chc-1, Probable clathrin heavy chain 1 in Caenorhabditis elegans

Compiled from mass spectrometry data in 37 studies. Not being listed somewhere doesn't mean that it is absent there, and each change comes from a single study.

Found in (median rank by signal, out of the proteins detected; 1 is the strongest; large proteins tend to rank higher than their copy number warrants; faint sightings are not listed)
* dauer larva	rank 74 of 3100 (1 study)
* young adult	rank 75 of 3000 (4 studies, 16 to 210)
* embryo	rank 61 of 1900 (1 study)
* whole animal	rank 130 of 4300 (5 studies, 42 to 190)
* larva	rank 140 of 3300 (1 study)
* intestine	rank 180 of 2100 (1 study)
* L4 larva	rank 270 of 3800 (2 studies, 140 to 390)
* whole body	rank 300 of 4700 (11 studies, middle half 190 to 450)
* gonad	rank 270 of 2500 (1 study)
* whole organism	rank 380 of 3800 (7 studies, 140 to 440)
* whole worm	rank 240 of 1400 (1 study)
* gravid adult	rank 380 of 3400 (1 study)
* adult worm	rank 380 of 2100 (1 study)
* germline	rank 260 of 720 (1 study)
* whole body (Caenorhabditis elegans with Salmonella enterica)	rank 180 of 320 (1 study)

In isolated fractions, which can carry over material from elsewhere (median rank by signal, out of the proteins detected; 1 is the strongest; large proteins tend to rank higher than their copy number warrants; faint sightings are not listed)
* whole-animal lysate, insoluble fraction	rank 36 of 2700 (1 study)
* whole animal, insoluble fraction	rank 85 of 3900 (1 study)
* whole animal, polysomes	rank 150 of 2900 (1 study)
* L4 larva, mitochondria	rank 230 of 5900 (1 study)
* whole-animal lysate, soluble fraction	rank 260 of 4000 (1 study)

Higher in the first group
* day 6 vs day 0, wild type [insoluble protein aggregates from Caenorhabditis elegans]: 1.6x (n=3)

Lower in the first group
* added Sip1 vs no added chaperone [soluble fraction of lysate from non-synchronized hsp-17 deletion Caenorhabditis elegans heated at 37 °C]: 2.2x (n=4)

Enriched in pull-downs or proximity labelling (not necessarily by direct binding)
* GCN-1 pull-down vs N2 control [GFP-Trap pull-downs from Caenorhabditis elegans]: 2.5x (n=3)
* TurboID::NPP-14 pull-down vs TurboID::PIE-1 3'UTR control [TurboID proximity-labelling pull-downs from adult Caenorhabditis elegans]: 2.8x (n=3)

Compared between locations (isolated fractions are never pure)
* gonad vs intestine, single-worm tissue [Caenorhabditis elegans]: 2.2x lower (n=6)
* gonad vs intestine, tissue pooled from five worms [Caenorhabditis elegans]: 2x lower (n=4)